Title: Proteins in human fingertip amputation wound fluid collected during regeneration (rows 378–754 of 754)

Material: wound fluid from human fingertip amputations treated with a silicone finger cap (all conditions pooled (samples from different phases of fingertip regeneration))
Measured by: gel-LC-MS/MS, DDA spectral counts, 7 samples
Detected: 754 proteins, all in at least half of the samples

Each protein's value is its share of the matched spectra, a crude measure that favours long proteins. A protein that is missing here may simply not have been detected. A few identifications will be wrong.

Symbol,Protein,Share (ppm),Detected in
IGLL1,Immunoglobulin lambda-like polypeptide 1,200,7/7
PSMA5,Proteasome subunit alpha type-5,200,7/7
FCGBP,IgGFc-binding protein,190,6/7
VAT1,Synaptic vesicle membrane protein VAT-1 homolog,190,6/7
IGLV1-51,Immunoglobulin lambda variable 1-51,190,6/7
LAMB1,Laminin subunit beta-1,190,6/7
SERPINB13,Serpin B13,190,5/7
CPPED1,Serine/threonine-protein phosphatase CPPED1,190,7/7
AHCY,Adenosylhomocysteinase,190,6/7
CPN1,Carboxypeptidase N catalytic chain,190,6/7
KRT6C,"Keratin, type II cytoskeletal 6C",190,4/7
RAB7A,Ras-related protein Rab-7a,180,7/7
COL5A1,Collagen alpha-1(V) chain,180,7/7
CSTB,Cystatin-B,180,7/7
MST1,Hepatocyte growth factor-like protein,180,6/7
MBL2,Mannose-binding protein C,170,5/7
FTH1,Ferritin heavy chain,170,7/7
ALOX5,Polyunsaturated fatty acid 5-lipoxygenase,170,4/7
CEACAM6,Cell adhesion molecule CEACAM6,170,6/7
RAB1B,Ras-related protein Rab-1B,170,7/7
TSN,Translin,170,7/7
KPNB1,Importin subunit beta-1,170,5/7
ADIPOQ,Adiponectin,170,7/7
CLC,Galectin-10,170,7/7
GLO1,Lactoylglutathione lyase,170,6/7
PLBD1,Phospholipase B-like 1,170,5/7
RAP1B,Ras-related protein Rap-1b,170,7/7
NME1,Nucleoside diphosphate kinase A,160,7/7
EEF1G,Elongation factor 1-gamma,160,6/7
NCF1,Neutrophil cytosol factor 1,160,7/7
IGLV3-16,Immunoglobulin lambda variable 3-16,160,7/7
GGCT,Gamma-glutamylcyclotransferase,160,7/7
SH3BGRL,Adapter SH3BGRL,160,7/7
F13A1,Coagulation factor XIII A chain,160,6/7
KLK7,Kallikrein-7,160,5/7
RETN,Resistin,160,7/7
C4BPB,C4b-binding protein beta chain,160,7/7
UBE2N,Ubiquitin-conjugating enzyme E2 N,160,7/7
PCMT1,Protein-L-isoaspartate(D-aspartate) O-methyltransferase,160,6/7
IGHV2-5,Immunoglobulin heavy variable 2-5,160,5/7
APMAP,Adipocyte plasma membrane-associated protein,150,5/7
PGM1,Phosphoglucomutase-1,150,7/7
IGKV1-8,Immunoglobulin kappa variable 1-8,150,7/7
TXN,Thioredoxin,150,7/7
NPC2,NPC intracellular cholesterol transporter 2,150,7/7
RPIA,Ribose-5-phosphate isomerase,150,7/7
PRDX5,"Peroxiredoxin-5, mitochondrial",150,7/7
CFHR2,Complement factor H-related protein 2,150,7/7
IGKV6D-21,Immunoglobulin kappa variable 6D-21,150,7/7
CRP,C-reactive protein,150,5/7
IGLV7-46,Immunoglobulin lambda variable 7-46,140,7/7
PRG4,Proteoglycan 4,140,6/7
P0DOX6,Immunoglobulin mu heavy chain,140,6/7
FKBP1A,Peptidyl-prolyl cis-trans isomerase FKBP1A,140,6/7
CST6,Cystatin-M,140,6/7
NAGK,N-acetyl-D-glucosamine kinase,140,7/7
RNASE2,Non-secretory ribonuclease,140,7/7
PYCARD,Apoptosis-associated speck-like protein containing a CARD,140,7/7
MVP,Major vault protein,140,6/7
ALDOC,Fructose-bisphosphate aldolase C,140,7/7
BTD,Biotinidase,140,6/7
IGKV2D-24,Probable non-functional immunoglobulin kappa variable 2D-24,140,7/7
RAN,GTP-binding nuclear protein Ran,140,6/7
RAB11B,Ras-related protein Rab-11B,140,7/7
IGKV1-5,Immunoglobulin kappa variable 1-5,140,6/7
FERMT3,Fermitin family homolog 3,130,6/7
IGLV8-61,Immunoglobulin lambda variable 8-61,130,6/7
P0DOX4,Immunoglobulin epsilon heavy chain,130,7/7
IGHV3-33,Immunoglobulin heavy variable 3-33,130,6/7
IGHV3-64D,Immunoglobulin heavy variable 3-64D,130,6/7
VNN1,Pantetheinase,130,5/7
PDCD6IP,Programmed cell death 6-interacting protein,130,5/7
ANXA11,Annexin A11,130,4/7
SLC2A1,"Solute carrier family 2, facilitated glucose transporter member 1",130,6/7
CTSS,Cathepsin S,130,7/7
GYG1,Glycogenin-1,130,6/7
MMP2,72 kDa type IV collagenase,130,7/7
ESD,S-formylglutathione hydrolase,120,6/7
ALOX5AP,Arachidonate 5-lipoxygenase-activating protein,120,6/7
SERPINB7,Serpin B7,120,5/7
LAMP1,Lysosome-associated membrane glycoprotein 1,120,5/7
SERPINB4,Serpin B4,120,5/7
PSME1,Proteasome activator complex subunit 1,120,5/7
KRT86,"Keratin, type II cuticular Hb6",120,7/7
IFITM3,Interferon-induced transmembrane protein 3,120,6/7
PGM2,Phosphopentomutase,120,6/7
F10,Coagulation factor X,120,6/7
DSC1,Desmocollin-1,120,7/7
HSP90B1,Endoplasmin,120,5/7
MASP2,Mannan-binding lectin serine protease 2,120,5/7
BLMH,Bleomycin hydrolase,120,6/7
EPB41,Protein 4.1,110,7/7
GNB2,Guanine nucleotide-binding protein G(I)/G(S)/G(T) subunit beta-2,110,6/7
HBG1,Hemoglobin subunit gamma-1,110,5/7
CA3,Carbonic anhydrase 3,110,4/7
RAB27A,Ras-related protein Rab-27A,110,6/7
APEX1,DNA repair nuclease/redox regulator APEX1,110,6/7
ARPC5,Actin-related protein 2/3 complex subunit 5,110,7/7
NPEPPS,Puromycin-sensitive aminopeptidase,110,5/7
RTN3,Reticulon-3,110,6/7
LAMP2,Lysosome-associated membrane glycoprotein 2,110,7/7
LMNB1,Lamin-B1,110,7/7
PTPA,Serine/threonine-protein phosphatase 2A activator,110,5/7
LMNA,Prelamin-A/C,110,5/7
GLIPR2,Golgi-associated plant pathogenesis-related protein 1,110,7/7
PIGR,Polymeric immunoglobulin receptor,110,4/7
CALML5,Calmodulin-like protein 5,110,5/7
GRB2,Growth factor receptor-bound protein 2,110,7/7
F9,Coagulation factor IX,110,6/7
TXNDC17,Thioredoxin domain-containing protein 17,110,6/7
FTL,Ferritin light chain,100,7/7
COL5A2,Collagen alpha-2(V) chain,100,6/7
SELL,L-selectin,100,5/7
IGLV1-40,Immunoglobulin lambda variable 1-40,100,6/7
PTGDS,Prostaglandin-H2 D-isomerase,100,6/7
NCF2,Neutrophil cytosol factor 2,100,6/7
SOD2,"Superoxide dismutase [Mn], mitochondrial",99,6/7
SERPINA10,Protein Z-dependent protease inhibitor,99,7/7
CBR1,Carbonyl reductase [NADPH] 1,99,5/7
SERPINB6,Serpin B6,99,5/7
GSR,"Glutathione reductase, mitochondrial",99,5/7
FLG,Filaggrin,98,4/7
CNN2,Calponin-2,97,5/7
VASN,Vasorin,96,6/7
NIT2,Omega-amidase NIT2,96,6/7
MIF,Macrophage migration inhibitory factor,96,7/7
CD59,CD59 glycoprotein,94,5/7
F11,Coagulation factor XI,94,5/7
PDXK,Pyridoxal kinase,94,5/7
RHOG,Rho-related GTP-binding protein RhoG,93,5/7
PDIA3,Protein disulfide-isomerase A3,93,5/7
IGKV1-16,Immunoglobulin kappa variable 1-16,93,6/7
DYNLL1,"Dynein light chain 1, cytoplasmic",93,7/7
THBS2,Thrombospondin-2,93,4/7
SOD1,Superoxide dismutase [Cu-Zn],91,6/7
OTUB1,Ubiquitin thioesterase OTUB1,91,6/7
B2M,Beta-2-microglobulin,91,7/7
IGKV1D-13,Immunoglobulin kappa variable 1D-13,91,7/7
GLOD4,Glyoxalase domain-containing protein 4,91,7/7
RTN4,Reticulon-4,89,6/7
PSMB8,Proteasome subunit beta type-8,89,7/7
TUBA1B,Tubulin alpha-1B chain,88,6/7
LXN,Latexin,87,6/7
IGKV2-40,Immunoglobulin kappa variable 2-40,87,7/7
S100A2,Protein S100-A2,85,4/7
CYCS,Cytochrome c,85,7/7
TWF2,Twinfilin-2,85,5/7
NQO2,Ribosyldihydronicotinamide dehydrogenase [quinone],84,6/7
CALM1,Calmodulin-1,84,6/7
TYMP,Thymidine phosphorylase,83,4/7
PCBP1,Poly(rC)-binding protein 1,82,5/7
GNPDA1,Glucosamine-6-phosphate deaminase 1,82,6/7
TTN,Titin,82,6/7
PI16,Peptidase inhibitor 16,81,6/7
NID1,Nidogen-1,81,5/7
NAPA,Alpha-soluble NSF attachment protein,80,6/7
CD177,CD177 antigen,80,4/7
CORO1C,Coronin-1C,80,5/7
CAB39,Calcium-binding protein 39,78,6/7
SOD3,Extracellular superoxide dismutase [Cu-Zn],77,7/7
CD109,CD109 antigen,77,4/7
FAH,Fumarylacetoacetase,77,6/7
SERPINB2,Plasminogen activator inhibitor 2,76,5/7
SH3BGRL3,SH3 domain-binding glutamic acid-rich-like protein 3,76,5/7
IGLV2-18,Immunoglobulin lambda variable 2-18,75,7/7
RSU1,Ras suppressor protein 1,75,5/7
TIMP2,Metalloproteinase inhibitor 2,75,6/7
PTPN6,Tyrosine-protein phosphatase non-receptor type 6,74,5/7
LCAT,Phosphatidylcholine-sterol acyltransferase,74,4/7
H2BC26,Histone H2B type 3-B,74,5/7
COL6A2,Collagen alpha-2(VI) chain,74,7/7
RP2,Protein XRP2,73,6/7
FBN1,Fibrillin-1,73,5/7
PSMB7,Proteasome subunit beta type-7,73,6/7
LRP1,Prolow-density lipoprotein receptor-related protein 1,73,4/7
CANX,Calnexin,72,6/7
SNRPD2,Small nuclear ribonucleoprotein Sm D2,71,6/7
APOF,Apolipoprotein F,71,5/7
MYADM,Myeloid-associated differentiation marker,70,6/7
BIN2,Bridging integrator 2,70,6/7
PRDX3,"Thioredoxin-dependent peroxide reductase, mitochondrial",70,6/7
MYL12A,Myosin regulatory light chain 12A,70,6/7
NAPRT,Nicotinate phosphoribosyltransferase,69,5/7
PAFAH1B1,Platelet-activating factor acetylhydrolase IB subunit beta,66,5/7
GFUS,GDP-L-fucose synthase,65,7/7
VNN2,Pantetheine hydrolase VNN2,65,5/7
GM2A,Ganglioside GM2 activator,65,5/7
RHCE,Blood group Rh(CE) polypeptide,64,5/7
FETUB,Fetuin-B,64,5/7
RAB10,Ras-related protein Rab-10,64,6/7
HEBP2,Heme-binding protein 2,64,5/7
UBE2L3,Ubiquitin-conjugating enzyme E2 L3,64,5/7
HDHD2,Haloacid dehalogenase-like hydrolase domain-containing protein 2,64,6/7
SNRPN,Small nuclear ribonucleoprotein-associated protein N,63,5/7
LMAN2,Vesicular integral-membrane protein VIP36,63,4/7
IGLV1-36,Immunoglobulin lambda variable 1-36,62,6/7
PSMB10,Proteasome subunit beta type-10,62,6/7
PRPS1,Ribose-phosphate pyrophosphokinase 1,62,4/7
COL18A1,Collagen alpha-1(XVIII) chain,61,7/7
LYVE1,Lymphatic vessel endothelial hyaluronic acid receptor 1,61,6/7
ACTBL2,Beta-actin-like protein 2,60,5/7
CYBA,Cytochrome b-245 light chain,60,5/7
MYDGF,Myeloid-derived growth factor,60,5/7
HSPA4,Heat shock 70 kDa protein 4,59,4/7
GLRX,Glutaredoxin-1,59,7/7
GMFG,Glia maturation factor gamma,59,5/7
RHAG,Ammonium transporter Rh type A,57,5/7
EIF4A1,Eukaryotic initiation factor 4A-I,57,5/7
CD44,CD44 antigen,57,5/7
CFP,Properdin,57,6/7
MXRA5,Matrix-remodeling-associated protein 5,56,4/7
ABI3BP,Target of Nesh-SH3,56,5/7
PSMB6,Proteasome subunit beta type-6,56,6/7
ATP5F1A,"ATP synthase F(1) complex subunit alpha, mitochondrial",56,4/7
IGLV9-49,Immunoglobulin lambda variable 9-49,55,5/7
IDH1,Isocitrate dehydrogenase [NADP] cytoplasmic,55,4/7
DPP4,Dipeptidyl peptidase 4,54,6/7
MTPN,Myotrophin,54,4/7
LTBP1,Latent-transforming growth factor beta-binding protein 1,54,4/7
IGKV1D-8,Immunoglobulin kappa variable 1D-8,54,5/7
IGHV3-64,Immunoglobulin heavy variable 3-64,54,6/7
RAB3D,Ras-related protein Rab-3D,53,5/7
MCAM,Cell surface glycoprotein MUC18,53,4/7
DERA,Deoxyribose-phosphate aldolase,53,5/7
AP1B1,AP-1 complex subunit beta-1,53,5/7
PADI2,Protein-arginine deiminase type-2,53,5/7
GSS,Glutathione synthetase,52,6/7
TCN1,Transcobalamin-1,52,5/7
NIPSNAP3A,Protein NipSnap homolog 3A,52,7/7
SDCBP,Syntenin-1,52,5/7
SELENOP,Selenoprotein P,51,6/7
RAB5A,Ras-related protein Rab-5A,51,5/7
PEPD,Xaa-Pro dipeptidase,50,6/7
MMP3,Stromelysin-1,50,4/7
WBP2,WW domain-binding protein 2,50,6/7
MTAP,S-methyl-5'-thioadenosine phosphorylase,50,5/7
FCN1,Ficolin-1,49,6/7
PSMF1,Proteasome inhibitor PI31 subunit,48,4/7
HAGH,"Hydroxyacylglutathione hydrolase, mitochondrial",48,4/7
AKR1A1,Aldo-keto reductase family 1 member A1,48,4/7
CTSC,Dipeptidyl peptidase 1,48,4/7
CDH5,Cadherin-5,47,5/7
CYFIP2,Cytoplasmic FMR1-interacting protein 2,47,5/7
ACOX1,Peroxisomal acyl-coenzyme A oxidase 1,47,4/7
IGF2R,Cation-independent mannose-6-phosphate receptor,47,5/7
CDH1,Cadherin-1,46,5/7
IRAG2,"Inositol 1,4,5-triphosphate receptor associated 2",46,5/7
CTSB,Cathepsin B,46,5/7
MPST,3-mercaptopyruvate sulfurtransferase,46,4/7
ICAM3,Intercellular adhesion molecule 3,46,6/7
PTPRJ,Receptor-type tyrosine-protein phosphatase eta,46,5/7
CPA4,Carboxypeptidase A4,45,4/7
SIRPA,Tyrosine-protein phosphatase non-receptor type substrate 1,45,5/7
PAICS,Bifunctional phosphoribosylaminoimidazole carboxylase/phosphoribosylaminoimidazole succinocarboxamide synthetase,45,4/7
ERP29,Endoplasmic reticulum resident protein 29,45,5/7
CFHR4,Complement factor H-related protein 4,44,5/7
DSC2,Desmocollin-2,44,4/7
ANG,Angiogenin,44,5/7
PLXDC2,Plexin domain-containing protein 2,42,4/7
IGHV2-26,Immunoglobulin heavy variable 2-26,42,4/7
DBH,Dopamine beta-hydroxylase,42,4/7
RAB8A,Ras-related protein Rab-8A,42,5/7
IGLV3-27,Immunoglobulin lambda variable 3-27,42,6/7
UNC13D,Protein unc-13 homolog D,42,4/7
SRI,Sorcin,41,5/7
CAPZA2,F-actin-capping protein subunit alpha-2,41,6/7
UCHL3,Ubiquitin carboxyl-terminal hydrolase isozyme L3,41,4/7
PRKCSH,Glucosidase 2 subunit beta,41,4/7
EIF5A,Eukaryotic translation initiation factor 5A-1,41,5/7
CREG1,Protein CREG1,41,5/7
PSMB9,Proteasome subunit beta type-9,40,4/7
ADSS2,Adenylosuccinate synthetase isozyme 2,40,5/7
ST13P4,Putative protein FAM10A4,40,4/7
PLEK,Pleckstrin,40,4/7
POLQ,DNA polymerase theta,40,5/7
ALDH16A1,Aldehyde dehydrogenase family 16 member A1,40,4/7
CTHRC1,Collagen triple helix repeat-containing protein 1,40,4/7
NAXE,NAD(P)H-hydrate epimerase,40,5/7
ITGB1,Integrin beta-1,39,5/7
CEACAM1,Cell adhesion molecule CEACAM1,39,5/7
COL4A2,Collagen alpha-2(IV) chain,39,4/7
AGA,N(4)-(beta-N-acetylglucosaminyl)-L-asparaginase,39,4/7
A2ML1,Alpha-2-macroglobulin-like protein 1,39,4/7
USP15,Ubiquitin carboxyl-terminal hydrolase 15,39,5/7
LAMA2,Laminin subunit alpha-2,39,4/7
HNRNPD,Heterogeneous nuclear ribonucleoprotein D0,39,5/7
BLVRA,Biliverdin reductase A,37,5/7
ATP5F1B,"ATP synthase F(1) complex subunit beta, mitochondrial",37,4/7
GBE1,"1,4-alpha-glucan-branching enzyme",37,4/7
PLIN3,Perilipin-3,36,4/7
CXCL8,Interleukin-8,36,5/7
HNRNPC,Heterogeneous nuclear ribonucleoproteins C1/C2,36,5/7
SERPINB5,Serpin B5,36,5/7
PLP2,Proteolipid protein 2,36,4/7
IGHV1-24,Immunoglobulin heavy variable 1-24,36,4/7
IGLV3-19,Immunoglobulin lambda variable 3-19,36,5/7
LYPD3,Ly6/PLAUR domain-containing protein 3,36,4/7
NCSTN,Nicastrin,36,4/7
MOB1A,MOB kinase activator 1A,35,4/7
AKR7A2,Aflatoxin B1 aldehyde reductase member 2,35,4/7
IMPA1,Inositol monophosphatase 1,35,5/7
APOC3,Apolipoprotein C-III,35,4/7
TPM3,Tropomyosin alpha-3 chain,35,4/7
NUDT5,ADP-sugar pyrophosphatase,34,4/7
EPX,Eosinophil peroxidase,34,5/7
PDCD6,Programmed cell death protein 6,34,4/7
VPS29,Vacuolar protein sorting-associated protein 29,34,4/7
LYPLA1,Acyl-protein thioesterase 1,34,5/7
SNRPE,Small nuclear ribonucleoprotein E,34,4/7
EPHA2,Ephrin type-A receptor 2,34,4/7
PAFAH1B3,Platelet-activating factor acetylhydrolase IB subunit alpha1,34,4/7
GLTP,Glycolipid transfer protein,33,4/7
DIAPH1,Protein diaphanous homolog 1,33,4/7
ANXA7,Annexin A7,33,4/7
CD47,Leukocyte surface antigen CD47,33,5/7
AK2,"Adenylate kinase 2, mitochondrial",33,4/7
VASP,Vasodilator-stimulated phosphoprotein,33,4/7
HNRNPA1,Heterogeneous nuclear ribonucleoprotein A1,32,4/7
CUTA,Protein CutA,32,5/7
BAX,Apoptosis regulator BAX,31,4/7
COL4A1,Collagen alpha-1(IV) chain,30,5/7
SNRPD3,Small nuclear ribonucleoprotein Sm D3,30,4/7
GFM2,"Ribosome-releasing factor 2, mitochondrial",30,4/7
PDIA6,Protein disulfide-isomerase A6,30,4/7
FMNL1,Formin-like protein 1,30,5/7
PLEC,Plectin,29,4/7
DAD1,Dolichyl-diphosphooligosaccharide--protein glycosyltransferase subunit DAD1,29,4/7
PLOD2,"Procollagen-lysine,2-oxoglutarate 5-dioxygenase 2",29,5/7
SERPINE1,Plasminogen activator inhibitor 1,29,5/7
PHPT1,14 kDa phosphohistidine phosphatase,28,4/7
DST,Dystonin,28,5/7
CLIC4,Chloride intracellular channel protein 4,28,4/7
ADD1,Alpha-adducin,28,4/7
B4GALT1,"Beta-1,4-galactosyltransferase 1",28,5/7
CRTAC1,Cartilage acidic protein 1,28,4/7
LAMA4,Laminin subunit alpha-4,27,4/7
YOD1,Ubiquitin thioesterase OTU1,27,5/7
RNASET2,Ribonuclease T2,26,4/7
KCTD12,BTB/POZ domain-containing protein KCTD12,26,4/7
MAPRE1,Microtubule-associated protein RP/EB family member 1,25,4/7
SVEP1,"Sushi, von Willebrand factor type A, EGF and pentraxin domain-containing protein 1",25,4/7
CTSH,Pro-cathepsin H,25,4/7
OSTF1,Osteoclast-stimulating factor 1,25,4/7
ACLY,ATP-citrate synthase,24,4/7
DCUN1D1,DCN1-like protein 1,24,4/7
RALB,Ras-related protein Ral-B,24,4/7
UFC1,Ubiquitin-fold modifier-conjugating enzyme 1,24,4/7
NADK,NAD kinase,24,4/7
C1RL,Complement C1r subcomponent-like protein,23,4/7
FDPS,Farnesyl pyrophosphate synthase,23,4/7
AP2B1,AP-2 complex subunit beta,23,4/7
IAH1,Isoamyl acetate-hydrolyzing esterase 1 homolog,23,4/7
PTBP1,Polypyrimidine tract-binding protein 1,23,4/7
DOCK2,Dedicator of cytokinesis protein 2,23,4/7
MSRA,Mitochondrial peptide methionine sulfoxide reductase,23,4/7
DBI,Acyl-CoA-binding protein,23,4/7
DCXR,L-xylulose reductase,23,4/7
FBLN2,Fibulin-2,23,4/7
TANGO2,Transport and Golgi organization protein 2 homolog,22,4/7
AK1,Adenylate kinase isoenzyme 1,22,4/7
IGF2,Insulin-like growth factor 2,22,4/7
ABHD14B,Putative protein-lysine deacylase ABHD14B,22,4/7
PLCH1,"1-phosphatidylinositol 4,5-bisphosphate phosphodiesterase eta-1",22,4/7
IMPA2,Inositol monophosphatase 2,22,4/7
RNASE4,Ribonuclease 4,22,4/7
HBQ1,Hemoglobin subunit theta-1,22,4/7
DCD,Dermcidin,22,4/7
NCAM1,Neural cell adhesion molecule 1,22,4/7
FCGR3B,Low affinity immunoglobulin gamma Fc region receptor III-B,20,4/7
VPS26A,Vacuolar protein sorting-associated protein 26A,20,4/7
MAPK1,Mitogen-activated protein kinase 1,20,4/7
LMNB2,Lamin-B2,20,4/7
PPP2R1A,Serine/threonine-protein phosphatase 2A 65 kDa regulatory subunit A alpha isoform,20,4/7
COPA,Coatomer subunit alpha,20,4/7
DDB1,DNA damage-binding protein 1,20,4/7
ERCC2,General transcription and DNA repair factor IIH helicase subunit XPD,20,4/7
FSIP2,Fibrous sheath-interacting protein 2,20,4/7